== Yif1a (Protein YIF1A), Mus musculus ==

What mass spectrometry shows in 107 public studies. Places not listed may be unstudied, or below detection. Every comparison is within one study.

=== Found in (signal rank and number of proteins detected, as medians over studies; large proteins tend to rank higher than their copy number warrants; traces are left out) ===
- MIN6 cells — rank 2100 of 8300 (1 study)
- Paneth cells (Mus musculus with Salmonella enterica) — rank 1600 of 4600 (1 study)
- pancreas — rank 2200 of 7400 (2 studies, 2100 to 2300)
- Paneth cells — rank 1800 of 4600 (1 study)
- BV-2 cells — rank 2400 of 8100 (1 study)
- calvarial osteoblasts — rank 2000 of 4800 (1 study)
- prostate — rank 1700 of 3100 (2 studies, 1600 to 1900)
- pancreatic islets — rank 2900 of 8400 (3 studies, 2700 to 3000)
- small intestine epithelium — rank 2400 of 4900 (1 study)
- cultured microglia — rank 3000 of 7000 (1 study)
- embryonic fibroblasts — rank 3100 of 6800 (13 studies, middle half 2500 to 4300)
- round spermatids — rank 3300 of 7000 (1 study)
- subcutaneous adipose tissue — rank 3700 of 8700 (1 study)
- fibroblasts — rank 3600 of 7900 (1 study)
- kidney tubules — rank 3100 of 6100 (2 studies, 2900 to 3300)
- small cell lung cancer cells — rank 3100 of 5700 (1 study)
- visceral adipose tissue — rank 3900 of 8700 (1 study)
- heart — rank 3000 of 5200 (4 studies, 2000 to 3800)
- spinal cord macrophages — rank 3800 of 8400 (1 study)
- cardiomyocytes — rank 3200 of 5800 (2 studies, 2700 to 3600)
- liver — rank 3300 of 6300 (22 studies, middle half 3000 to 4300)
- small intestine — rank 3500 of 6900 (1 study)
- C2C12 myotubes — rank 3100 of 5300 (2 studies, 2400 to 3900)
- colon — rank 4100 of 8800 (3 studies, 3200 to 5100)
- peritoneal macrophages — rank 3600 of 6800 (1 study)
- gastric epithelial cells — rank 2900 of 4400 (1 study)
- pericytes — rank 3100 of 5000 (1 study)
- Ba/F3 cells — rank 3100 of 4900 (1 study)
- Hepa 1-6 cells — rank 3600 of 6100 (2 studies, 1700 to 5400)
- ovary — rank 3500 of 5900 (1 study)
- microglia — rank 4000 of 7400 (3 studies, 3600 to 5900)
- intestinal epithelial cells — rank 4000 of 7300 (1 study)
- primary neurons — rank 4500 of 9200 (1 study)
- IMG microglial cells — rank 4300 of 7700 (2 studies, 4100 to 4400)
- gonadal white adipocytes — rank 4300 of 7600 (1 study)
- intestine — rank 4500 of 8000 (1 study)
- thoracic aorta — rank 4600 of 7900 (1 study)
- stomach — rank 4800 of 7700 (2 studies, 4400 to 5200)
- spinal cord stem cell cultures — rank 4800 of 7700 (1 study)
- Th2 cells — rank 4600 of 7100 (1 study)
- large intestine — rank 4700 of 7300 (1 study)
- testis — rank 5000 of 8400 (1 study)
- CD4+ T cells — rank 4800 of 7500 (2 studies, 4600 to 5000)
- NIH-3T3 cells — rank 4500 of 6800 (3 studies, 3200 to 4600)
- kidney — rank 4800 of 7700 (6 studies, 3900 to 7200)
- lung fibroblasts — rank 4700 of 7100 (1 study)
- hippocampal neurons — rank 5000 of 8000 (1 study)
- spleen — rank 5300 of 8600 (2 studies, 5300 to 5400)
- podocytes — rank 5000 of 7400 (1 study)
- hepatoma cells — rank 5500 of 8600 (1 study)
- glomeruli — rank 6300 of 9700 (1 study)

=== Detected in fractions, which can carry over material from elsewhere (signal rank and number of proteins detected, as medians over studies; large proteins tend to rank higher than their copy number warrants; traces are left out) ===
- B16-F10 cells, protein aggregates — rank 400 of 1400 (1 study)

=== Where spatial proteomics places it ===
- endoplasmic reticulum and golgi apparatus — E14TG2a cells

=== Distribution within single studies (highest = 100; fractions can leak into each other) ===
- fractions of 4T1 cells: 2800 g pellet 100, blebbisomes 55, large extracellular vesicles 25, motile vesicles 22, down to small extracellular vesicles 19

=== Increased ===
- CD19+ B cells sorted from lymph nodes of adult C57BL/6 mice; LPS and IL-4 (24 h) vs naive: 1.7× (n=3)
- B cells purified from lymph nodes of adult C57BL/6 mice; anti-CD40 (40 h) vs naive: 2.2× (n=3)
- B cells purified from lymph nodes of adult C57BL/6 mice; anti-CD40 + IL-4 (40 h) vs naive: 1.7× (n=3)
- cytoplasmic fraction of bone marrow cells from INR leukemic mice co-cultured with bone marrow endothelial cells; Compound 27 Elovl1 inhibitor (5 days) vs vehicle: 1.5× (n=3)
- brown adipose tissue of mice; Emc3 knockout vs floxed control: 4.6× (n=3)
- primary CD4+ T cells from mice transduced with an empty vector; CD3/CD28 activation for 24 h vs non-stimulated, empty vector: 1.5× (n=4)
- primary CD4+ T cells from mice transduced with an empty vector; CD3/CD28 activation for 48 h vs non-stimulated, empty vector: 1.9× (n=4)
- mini-gut organoids grown from mouse Lgr5+ intestinal stem cells in Matrigel; differentiated enterocyte-like state (Wnt inhibition with IWP-2) vs crypt-like state (Wnt stimulation with CHIR99021): 3.3× (n=3)
- mini-gut organoids grown in Matrigel from mouse Lgr5+ intestinal stem cells; differentiated (Wnt inhibition, IWP-2) vs crypt-like (Wnt stimulation, CHIR99021): 3.3× (n=3)
- liver of mice; CDAHFD vs regular chow: 1.9× (n=6)
- cytoplasmic fraction of livers from 3-month-old C57BL/6 mice; hepatocyte-specific Atg7 knockout vs control: 2×
- cytoplasmic fraction of livers from 3-month-old C57BL/6 mice; hepatocyte Atg7 knockout with p62 S351A vs control: 1.8×
- cytoplasmic fraction of livers from 3-month-old C57BL/6 mice; hepatocyte Atg7 knockout with p62 T352A vs control: 1.7×
- mouse MBEC4 brain microvascular endothelial cells; low arginine vs normal arginine medium, both with DMSO: 2.1× (n=3)
- mouse MBEC4 brain microvascular endothelial cells; GCN2iB vs DMSO, in normal arginine medium: 2.1× (n=3)
- CD11b-positive microglia isolated from cerebrum of mice; APP NL-G-F knock-in vs wild type, 12 months old: 2× (n=3)
- NIH3T3 mouse fibroblast stable clones expressing human Erk1; Erk1 R84H vs wild-type Erk1, day 3: 2× (n=3)
- sorted male germ cells from mouse testis; round spermatids vs late diplotene spermatocytes: 1.6× (n=3)
- back skin of adult mice; zileuton vs vehicle gel, both with imiquimod: 1.7× (n=6)

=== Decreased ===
- brain of C57BL/6J mice; 4 weeks vs 1 week of age: 1.9× (n=9)
- mouse embryonic fibroblasts and early iPSC colonies during reprogramming with Yamanaka factors; day 3 vs day 0 of reprogramming, wild-type: 2.9× (n=3)
- mouse embryonic fibroblasts and early iPSC colonies during reprogramming with Yamanaka factors; day 3 vs day 0 of reprogramming, CYLD-deficient: 2.5× (n=3)
- medium conditioned for 24 h by gonadal white adipose tissue adipocytes from high-fat-diet-fed mice; medium from Atg7 knockout adipocytes vs medium from wild type adipocytes, both on high-fat diet: 1.9× (n=4)
- paw skin (dermis and epidermis) of C57BL/6J mice; 14-week-old vs 4-week-old females: 1.8× (n=4)
- primary hepatocytes isolated from liver of adult male C57BL/6NTac mice and 2D-cultured vs liver of adult male C57BL/6NTac mice; 24 h 2D culture of primary hepatocytes vs whole liver: quantified only in Liver (n=8)
- subcutaneous white adipose tissue of male C57BL/6J mice; cold (5 °C) vs thermoneutral (30 °C), 3 weeks: 1.7× (n=5)

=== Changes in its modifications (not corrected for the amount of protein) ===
- Y3 phosphotyrosine (Q91XB7): mouse NMuMG mammary epithelial cells stably expressing the indicated construct; Fgfr2 lacking exon 18 vs full-length Fgfr2: 1.7× lower (n=3)
- Y7 phosphotyrosine (Q91XB7): mouse NMuMG mammary epithelial cells stably expressing the indicated construct; Fgfr2 lacking exon 18 vs full-length Fgfr2: 2× lower (n=3)